# Gallus gallus Mab-21 domain-containing protein (MB21D2)

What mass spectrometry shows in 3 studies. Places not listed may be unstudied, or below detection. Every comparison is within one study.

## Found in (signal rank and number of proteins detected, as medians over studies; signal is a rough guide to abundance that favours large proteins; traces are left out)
• chondrogenic micromass culture	rank 1200 of 5900 (1 study)
• brain	rank 3700 of 6300 (1 study)

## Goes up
• day 15 vs day 1 of chondrogenic culture — chondrogenic micromass cultures from chicken embryonic limb bud chondroprogenitor cells — 2.1x (n=3)

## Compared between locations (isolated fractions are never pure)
• migrasomes (collagen) vs cell body — Gallus gallus embryo cells — 2.8x lower (n=3)
• migrasomes (trypsin) vs cell body — Gallus gallus embryo cells — 3.4x lower (n=2)